**Homo sapiens Sulfate anion transporter 1 (SLC26A1)**

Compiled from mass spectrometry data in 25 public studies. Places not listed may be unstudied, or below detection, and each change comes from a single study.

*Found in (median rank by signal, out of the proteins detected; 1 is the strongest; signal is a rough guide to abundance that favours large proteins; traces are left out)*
- kidney — no. 2100 of 5200 (2 studies, 2000 to 2300)
- kidney tubules — no. 2100 of 5000 (1 study)
- hepatocytes — no. 2000 of 4300 (6 studies, 1600 to 2500)
- primary hepatocytes — no. 2700 of 5400 (2 studies, 2600 to 2700)
- liver — no. 2800 of 5300 (9 studies, middle half 2800 to 3200)
- kidney tubulointerstitium — no. 3500 of 6800 (1 study)
- liver spheroids — no. 3500 of 5900 (1 study)
- Huh7 cells (Homo sapiens with SARS coronavirus) — no. 3800 of 6500 (1 study)
- Huh7 cells — no. 3900 of 6500 (1 study)

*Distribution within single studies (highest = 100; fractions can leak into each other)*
- hepatocytes 100, Kupffer cells 4

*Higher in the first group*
- human HCC827 lung adenocarcinoma cells; gefitinib-resistant HCC827/GR vs parental HCC827: quantified only in GR resistant (n=3)
- human Huh7 hepatoma cells; 10 mM FAC vs untreated: 1.5-fold (n=4)
- fresh-frozen tumour tissue from patients with liver or bile duct cancers; hepatocellular carcinoma vs intrahepatic cholangiocarcinoma on normal liver: 12-fold (n=6)

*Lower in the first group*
- liver tissue from patients with hepatocellular carcinoma; hepatocellular carcinoma tumor vs adjacent non-tumor tissue: 2.2-fold (n=124)

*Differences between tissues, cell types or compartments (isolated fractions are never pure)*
- Homo sapiens; hepatic stellate cells vs hepatocytes: quantified only in Hepatocytes (n=3)
- Homo sapiens; liver sinusoidal endothelial cells vs hepatocytes: quantified only in Hepatocytes (n=3)